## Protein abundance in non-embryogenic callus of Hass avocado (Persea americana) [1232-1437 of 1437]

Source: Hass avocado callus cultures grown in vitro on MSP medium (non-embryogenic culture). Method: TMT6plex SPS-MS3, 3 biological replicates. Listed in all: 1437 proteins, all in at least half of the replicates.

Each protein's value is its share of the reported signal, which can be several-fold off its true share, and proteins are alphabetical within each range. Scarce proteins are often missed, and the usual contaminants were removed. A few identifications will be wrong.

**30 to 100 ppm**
AnLuUN000821 (glucan synthase-like 10); AnLuUN004722 (endomembrane-type CA-ATPase 4); AnLuUN005682 (Insulinase (Peptidase family M16) family protein); AnLuUN008281 (calcium-dependent protein kinase 33); AnLuUN009638 (RNI-like superfamily protein); AnLuUN010707 (RNA-metabolising metallo-beta-lactamase family protein); AnLuUN013589 (L-galactono-1,4-lactone dehydrogenase); AnLuUN015271 (NAC transcription factor-like 9).
AnLuUN017281 (seed imbibition 2); AnLuUN018280 (Calmodulin-binding protein); AnLuUN018806 (galacturonosyltransferase 9); AnLuUN019901 (KU70 homolog); AnLuUN020352 (general control non-repressible 4); AnLuUN021113 (transmembrane nine 1); AnLuUN021988 (L-Aspartase-like family protein); AnLuUN023184 (protein phosphatase 2A-2).
AnLuUN024578 (sulfite oxidase); AnLuUN025136 (Cysteinyl-tRNA synthetase, class Ia family protein); AnLuUN026185 (geranyl diphosphate synthase 1); AnLuUN028201 (nicotinate phosphoribosyltransferase 2); AnLuUN029527 (Tetratricopeptide repeat (TPR)-like superfamily protein); AnLuUN030750 (Auxin-responsive GH3 family protein); AnLuUN032950 (Transducin/WD40 repeat-like superfamily protein); AnLuUN033608 (Lactate/malate dehydrogenase family protein).
AnLuUN033706 (MOS4-associated complex 3B); AnLuUN034573 (non-specific phospholipase C2); AnLuUN037200 (long chain base2); AnLuUN037835 (Metallopeptidase M24 family protein); AnLuUN038003; AnLuUN038783 (protein arginine methyltransferase 10); AnLuUN041299 (beta glucosidase 15); AnLuUN042273 (Proteasome component (PCI) domain protein).
AnLuUN043083 (Amino acid dehydrogenase family protein); AnLuUN043225 (SNF1-related protein kinase 2.10); AnLuUN046817 (P-loop containing nucleoside triphosphate hydrolases superfamily protein); AnLuUN049698 (Aldolase-type TIM barrel family protein); AnLuUN052912 (D-isomer specific 2-hydroxyacid dehydrogenase family protein); AnLuUN062351 (Protein-tyrosine phosphatase-like, PTPLA); AnLuUN064973 (ferritin 4); AnLuUN065729 (rRNA processing protein-related).
AnLuUN068281 (temperature-induced lipocalin); AnLuUN072713 (Mitochondrial glycoprotein family protein); AnLuUN081710 (Transport protein particle (TRAPP) component); AnLuUN085669 (RNA-binding (RRM/RBD/RNP motifs) family protein); drymUN001053 (Carbohydrate-binding-like fold); drymUN002143 (EMBRYO DEFECTIVE 140); drymUN002599 (cycloartenol synthase 1); drymUN002842 (vacuolar proton ATPase A1).
drymUN005322 (catalytics); drymUN006555 (proton pump interactor 1); drymUN009995 (Plant neutral invertase family protein); drymUN010624 (glutamate decarboxylase); drymUN010761 (Protein prenylyltransferase superfamily protein); drymUN010920 (Mevalonate/galactokinase family protein); drymUN010967 (pfkB-like carbohydrate kinase family protein); drymUN012458 (51 kDa subunit of complex I).
drymUN012475 (guanosine nucleotide diphosphate dissociation inhibitor 1); drymUN014312 (RING/U-box superfamily protein); drymUN014517 (translation elongation factor Ts (EF-Ts), putative); drymUN014732 (26S proteasome, regulatory subunit Rpn7); drymUN015974 (phosphoribosyl pyrophosphate (PRPP) synthase 3); drymUN016362 (Tetratricopeptide repeat (TPR)-like superfamily protein); drymUN016425 (serine carboxypeptidase-like 46); drymUN017772 (RING/U-box superfamily protein).
drymUN022497 (Transducin/WD40 repeat-like superfamily protein); drymUN022906 (translocation protein-related); drymUN023621 (Integral membrane HRF1 family protein); drymUN027953 (hydrogen ion transporting ATP synthases, rotational mechanism); drymUN028559 (Chalcone-flavanone isomerase family protein); drymUN028826 (Cystathionine beta-synthase (CBS) family protein); drymUN030593 (ADP-ribosylation factor-like A1C); drymUN035262 (RNA binding).
drymUN035887 (ribosomal protein large subunit 16A); DryUN00182 (TOPLESS-related 2); DryUN00552 (Root hair defective 3 GTP-binding protein (RHD3)); DryUN00591 (Endosomal targeting BRO1-like domain-containing protein); DryUN00739 (SNF1 kinase homolog 10); DryUN05974 (Pleckstrin homology (PH) domain-containing protein); DryUN06439 (serine carboxypeptidase-like 50); DryUN07391 (vacuolar ATP synthase subunit C (VATC) / V-ATPase C subunit / vacuolar proton pump C subunit (DET3)).
DryUN07493 (AAA-type ATPase family protein); DryUN07919 (RNA-binding (RRM/RBD/RNP motifs) family protein); DryUN12085 (Zinc-binding dehydrogenase family protein); DryUN14959 (LisH and RanBPM domains containing protein); DryUN16997 (NAD(P)-binding Rossmann-fold superfamily protein); DryUN18396 (xyloglucan endotransglycosylase 6); DryUN19378 (Ras-related small GTP-binding family protein); DryUN25624 (Expressed protein).
DryUN32818 (Major facilitator superfamily protein); DryUN38326 (Target of Myb protein 1); DryUN40423 (glyceraldehyde-3-phosphate dehydrogenase C subunit 1); DryUN42350 (lysm domain GPI-anchored protein 2 precursor); FuEuUN000107 (nuclear pore anchor); FuEuUN000114 (glucan synthase-like 12); FuEuUN000639 (K+ efflux antiporter 1); FuEuUN000769 (ATP-dependent RNA helicase, putative).
FuEuUN000925 (phosphate deficiency response 2); FuEuUN001227 (Adaptor protein complex AP-2, alpha subunit); FuEuUN002352 (Prolyl oligopeptidase family protein); FuEuUN003586 (Glycosyl hydrolases family 31 protein); FuEuUN005076 (PHE ammonia lyase 1); FuEuUN005937 (transmembrane nine 7); FuEuUN007017 (Nucleotide-diphospho-sugar transferases superfamily protein); FuEuUN009423 (AMP-dependent synthetase and ligase family protein).
FuEuUN010735 (Tetratricopeptide repeat (TPR)-like superfamily protein); FuEuUN013086 (UBX domain-containing protein); FuEuUN015523 (RNA-binding (RRM/RBD/RNP motifs) family protein); FuEuUN017146 (syntaxin of plants 131); FuEuUN021863 (unknown protein); FuEuUN023012 (adenosine monophosphate kinase); FuEuUN023106 (Protein of unknown function (DUF59)); FuEuUN025010 (Lipase/lipooxygenase, PLAT/LH2 family protein).
FuEuUN035399 (annexin 7); hassUN000486 (embryo defective 3012); hassUN006381 (DNA-binding protein, putative); hassUN007084 (NADH dehydrogenase subunit 7); hassUN008628 (glutamate dehydrogenase 1); hassUN018468 (RNA polymerase I subunit 43); hassUN019437 (Dihydropterin pyrophosphokinase / Dihydropteroate synthase); hassUN020136 (Thiamin diphosphate-binding fold (THDP-binding) superfamily protein).
hassUN020558 (trigalactosyldiacylglycerol 1); hassUN023697 (Glutathione S-transferase family protein); hassUN025488 (alpha-soluble NSF attachment protein 2); hassUN026543 (FTSH protease 11); hassUN028475 (Ribonuclease III family protein); hassUN030370 (NAD(P)-binding Rossmann-fold superfamily protein); hassUN034917 (actin depolymerizing factor 4); hassUN040266 (RAB GTPase homolog H1E).
hassUN045946 (histone H2A 6); hassUN060310 (winged-helix DNA-binding transcription factor family protein); hassUN096802 (Serine protease inhibitor, potato inhibitor I-type family protein); PA10002525_Hass (allene oxide cyclase 4); PA10002676_Hass (P-loop containing nucleoside triphosphate hydrolases superfamily protein); PA10004829 (eukaryotic translation initiation factor 4G); PA10006171 (nicotinamidase 1); PA10007235_Hass (translocon at the outer envelope membrane of chloroplasts 159).
PA10008314_Hass (ATP/GTP-binding protein family); PA10008881_Hass (enoyl-CoA hydratase 2); PA10010555_Hass (acetyl-CoA carboxylase 1); PA10011014 (Tetratricopeptide repeat (TPR)-like superfamily protein); PA10011422 (homolog of yeast sucrose nonfermenting 4); PA10012254_Hass (Outer arm dynein light chain 1 protein); PA10014955 (Ras-related small GTP-binding family protein); PA10015752_Hass (COP9 signalosome subunit 6A).
PA10016164_Hass (translocon outer complex protein 120); PA10018960_Hass (CCAAT-displacement protein alternatively spliced product); PA10021556 (cytochrome P450, family 71, subfamily B, polypeptide 35); PA10021723 (2-oxoacid dehydrogenases acyltransferase family protein); PA10022386_Hass (FK506 BINDING PROTEIN 53); SusUN002814 (SWAP (Suppressor-of-White-APricot)/surp domain-containing protein / ubiquitin family protein); SusUN004958 (tolB protein-related); SusUN009745 (FRIGIDA-like protein).
SusUN014593 (ATP-dependent caseinolytic (Clp) protease/crotonase family protein); SusUN024801 (copper chaperone for SOD1); SusUN045639 (Sec23/Sec24 protein transport family protein); TolUN075598 (small ubiquitin-like modifier 2); TolUN078904 (sucrose synthase 1); UN000354_Accession02 (Transducin/WD40 repeat-like superfamily protein); UN000453_Accession01 (Ubiquitin-like superfamily protein); UN00067_Drymifolia (eukaryotic translation initiation factor 2 (eIF-2) family protein).
UN001092_Accession01 (DNA topoisomerase 1 beta); UN001457_Accession02 (pantothenate kinase 2); UN003689_Accession02 (Thiamine pyrophosphate dependent pyruvate decarboxylase family protein); UN003902_Accession01 (Minichromosome maintenance (MCM2/3/5) family protein); UN026876_Accession02 (Translocon-associated protein (TRAP), alpha subunit); UN09348_Drymifolia (Uncharacterised conserved protein (UCP030210)).

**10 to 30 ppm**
AnLuUN000070 (auxin transport protein (BIG)); AnLuUN003785 (P-glycoprotein 11); AnLuUN004390 (subunit of exocyst complex 8); AnLuUN013603 (beta-D-xylosidase 4); AnLuUN016414 (exocyst complex component 84B); AnLuUN017184 (Glucose-1-phosphate adenylyltransferase family protein); AnLuUN017365 (4-hydroxy-3-methylbut-2-enyl diphosphate synthase); AnLuUN019625 (eukaryotic translation initiation factor SUI1 family protein); AnLuUN028115 (GA requiring 3); AnLuUN036003 (ADP-glucose pyrophosphorylase family protein); AnLuUN044154 (cytochrome P450, family 71, subfamily A, polypeptide 22); AnLuUN052918; AnLuUN062766 (Peroxidase superfamily protein); drymUN003525 (ABC transporter of the mitochondrion 3); drymUN004812 (C2H2 zinc-finger protein SERRATE (SE)); drymUN005279 (Trypsin family protein); drymUN010051 (S-adenosyl-L-methionine-dependent methyltransferases superfamily protein); drymUN015756 (P-loop containing nucleoside triphosphate hydrolases superfamily protein); drymUN026491 (Xyloglucan endotransglucosylase/hydrolase family protein); drymUN027522 (Peroxidase superfamily protein); DryUN15418 (ribosome recycling factor, chloroplast precursor); DryUN16443 (peroxin 7); DryUN24601 (Translation initiation factor IF6); DryUN43016 (TCP-1/cpn60 chaperonin family protein); FuEuUN030322 (pathogenesis-related 4); hassUN006023 (Cofactor-independent phosphoglycerate mutase); hassUN006706 (vacuolar protein sorting 45); hassUN021465 (Hypoxanthine-guanine phosphoribosyltransferase); PA10010390_Hass (Vacuolar import/degradation, Vid27-related protein).
PA10010835_Hass (Signal recognition particle, SRP9/SRP14 subunit); PA10011591 (splicing factor-related); PA10012309_Hass (Class I glutamine amidotransferase-like superfamily protein); PA10012473_Hass (SPla/RYanodine receptor (SPRY) domain-containing protein); PA10018669_Hass (unknown protein); PA10022080 (FAD/NAD(P)-binding oxidoreductase family protein); PA10025900 (plastid transcriptionally active 9); TolUN008870 (glyceraldehyde-3-phosphate dehydrogenase C2); TolUN009721 (Calcium-dependent lipid-binding (CaLB domain) family protein); TolUN015040 (Peptidase C12, ubiquitin carboxyl-terminal hydrolase 1); UN003833_Accession02 (Minichromosome maintenance (MCM2/3/5) family protein).